Title: TRX3, Thioredoxin H3 in Arabidopsis thaliana [Q42403]

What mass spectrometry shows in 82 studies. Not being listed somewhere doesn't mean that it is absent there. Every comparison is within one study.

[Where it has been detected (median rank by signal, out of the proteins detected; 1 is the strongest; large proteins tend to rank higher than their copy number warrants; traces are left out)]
cultured cells [no. 41 of 3500 (3 studies, 6 to 65)]
root [no. 82 of 4800 (7 studies, 20 to 820)]
seed [no. 86 of 1400 (3 studies, 53 to 150)]
cell suspension culture [no. 210 of 4800 (1 study)]
leaf trichomes [no. 110 of 940 (1 study)]
whole plant [no. 260 of 4600 (5 studies, 33 to 410)]
seedling [no. 250 of 3800 (21 studies, middle half 130 to 520)]
rosette [no. 220 of 2500 (5 studies, 100 to 270)]
leaf epidermis [no. 270 of 3700 (1 study)]
leaf [no. 220 of 2100 (17 studies, middle half 170 to 280)]
leaf epidermis (Arabidopsis thaliana with Fusarium graminearum) [no. 300 of 3600 (1 study)]
shoot [no. 430 of 4100 (6 studies, 170 to 1800)]
seedling (Arabidopsis thaliana with Actinacidiphila cocklensis) [no. 350 of 2400 (1 study)]
seedling (Arabidopsis thaliana with Actinacidiphila bryophytorum) [no. 400 of 2400 (1 study)]
dry seed [no. 500 of 2800 (1 study)]
mature pollen [no. 1300 of 3700 (1 study)]

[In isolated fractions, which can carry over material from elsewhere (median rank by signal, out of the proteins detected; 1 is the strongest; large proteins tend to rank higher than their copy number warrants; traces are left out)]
cell suspension culture, soluble fraction [no. 4 of 6000 (1 study)]
seed, monosomes [no. 200 of 6300 (1 study)]
leaf apoplast, apoplastic fluid (Arabidopsis thaliana with Albugo candida) [no. 120 of 2000 (1 study)]
leaf apoplast, apoplastic fluid [no. 100 of 1400 (2 studies, 80 to 130)]
leaf, soluble fraction [no. 130 of 2000 (2 studies, 100 to 150)]
seedling, heat-stable proteome [no. 79 of 650 (1 study)]
leaf apoplast, apoplastic fluid (Arabidopsis thaliana with Albugo laibachii) [no. 140 of 2000 (1 study)]
hypocotyl, membranes [no. 96 of 910 (1 study)]
rosette, apoplast [no. 100 of 820 (1 study)]
leaf, thylakoid membranes [no. 160 of 2000 (1 study)]
germinating seed, heat-stable proteome [no. 93 of 490 (1 study)]
leaf, apoplastic fluid [no. 160 of 1300 (1 study)]
hypocotyl, cytosol [no. 310 of 2900 (1 study)]
root, plasma membrane [no. 480 of 4800 (1 study)]
chloroplasts [no. 460 of 3700 (1 study)]
leaf, Golgi apparatus [no. 210 of 730 (1 study)]
leaf, membranes [no. 370 of 2000 (2 studies, 300 to 440)]
cotyledon, soluble fraction [no. 420 of 1800 (1 study)]
leaf, ammonium sulfate fraction [no. 360 of 1300 (1 study)]
seed, polysomes [no. 760 of 5300 (1 study)]
shoot, thylakoids [no. 560 of 2600 (1 study)]
cultured cells, clathrin-coated vesicles [no. 730 of 3400 (1 study)]

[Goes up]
seedlings of Arabidopsis thaliana Col-0 | 150 mM NaCl for 2 days vs untreated, in Col-0 | 1.6× (n=3)
Arabidopsis thaliana plants | nitrogen starvation vs control with nitrogen, in atg7 knockout | 1.5× (n=4)

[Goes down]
leaves of Arabidopsis thaliana plants | hypk-1 mutant vs wild type | 1.8× (n=3)
apoplastic cell wall-associated proteins extracted with CaCl2 from rosettes of Arabidopsis thaliana accession Col-0 | cold acclimation vs non-acclimated | 1.5× (n=4)

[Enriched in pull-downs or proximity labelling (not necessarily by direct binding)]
anti-GFP pull-downs from nuclear extracts of induced inflorescences of Arabidopsis thaliana pSPL:SPL-GFP pAP1:AP1-GR ap1 cal plants at 9 days after induction vs nuclear extracts of induced inflorescences of Arabidopsis thaliana pSPL:SPL-GFP pAP1:AP1-GR ap1 cal plants at 9 days after induction | SPL-GFP anti-GFP pull-down vs input | 7× (n=4)
anti-GFP pull-downs from nuclei-enriched extracts of leaves of transgenic Arabidopsis thaliana plants | TRB3-GFP pull-down vs EDS1-GFP background control | quantified only in TRB3-GFP (n=3)